Title: Non-esterified fatty acids in blood plasma of middle-aged and older adults before placebo treatment

Plasma was drawn from healthy men and women aged 45 to 79 who had no clinical cardiovascular disease but showed impaired endothelium-dependent dilation. These samples were taken at baseline, before 12 weeks of placebo capsules, in a double-blind trial of oral curcumin for vascular function. A targeted panel of free (non-esterified) fatty acids, which circulate mostly bound to albumin after release from adipose tissue, was measured by LC-MS/MS.

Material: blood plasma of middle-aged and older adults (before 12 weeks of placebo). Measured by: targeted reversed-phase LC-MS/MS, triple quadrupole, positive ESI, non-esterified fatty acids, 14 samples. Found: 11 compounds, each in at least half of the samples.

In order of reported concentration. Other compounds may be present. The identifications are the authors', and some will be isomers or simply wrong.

Oleic acid
Palmitic acid
Stearic acid
Linoleic acid
Palmitoleic acid
Linolenic acid
Myristic acid
Elaidic acid
EPA | detected in 13 of 14
DHA
Arachidonic acid

Oleic acid leads, followed by palmitic, stearic and linoleic acids, consistent with free fatty acids released from stored triglyceride. Elaidic acid is a trans isomer of oleic acid that comes from the diet.